# Uncharacterized protein (Amuc_0174) in Akkermansia muciniphila

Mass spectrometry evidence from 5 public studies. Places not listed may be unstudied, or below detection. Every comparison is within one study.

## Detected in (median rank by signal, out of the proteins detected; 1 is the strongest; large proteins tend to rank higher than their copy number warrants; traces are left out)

- cultured cells	no. 300 of 710 (3 studies, 230 to 460)
- feces (Mus musculus with Bacteroides caecimuris with Akkermansia muciniphila)	no. 2400 of 3900 (1 study)

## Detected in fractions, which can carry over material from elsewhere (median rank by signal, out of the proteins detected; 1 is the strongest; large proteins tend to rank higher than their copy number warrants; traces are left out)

- cultured cells, extracellular vesicles	no. 200 of 1200 (1 study)

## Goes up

- feces of gnotobiotic mice colonized with Bacteroides caecimuris | added Akkermansia muciniphila vs Bacteroides caecimuris alone, in control mice | quantified only in wild type, +Akkermansia (n=6)

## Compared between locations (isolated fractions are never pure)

- secreted fractions of Akkermansia muciniphila culture medium | extracellular vesicles vs EV-free supernatant | 3.8-fold higher (n=3)